# 18.1 kDa class I heat shock protein (HSP18.1) in Arabidopsis thaliana

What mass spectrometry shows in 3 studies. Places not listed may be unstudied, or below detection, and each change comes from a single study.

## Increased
• high light plus heat vs normal conditions, both sampled at 18:00, in rosette leaves of Arabidopsis thaliana accession Landsberg erecta plants grown under long days, non-aqueous fractionation gradients summed: quantified only in Ler 18:00 high light (n=3)
• Cvi-0 vs Col-0, imbibed seeds, polysomal fraction, in seeds of Arabidopsis thaliana accession Cvi-0 vs seeds of Arabidopsis thaliana accession Col-0: quantified only in Cvi IM poly (n=3)
• heat acclimation (37 °C, 4.5 h) vs control 22 °C, wild type, in wild-type Arabidopsis thaliana seedlings: 460x (n=3)
• heat acclimation (37 °C, 4.5 h) vs control 22 °C, rof1 rof2 double mutant, in rof1 rof2 double mutant Arabidopsis thaliana seedlings: quantified only in double heat (n=3)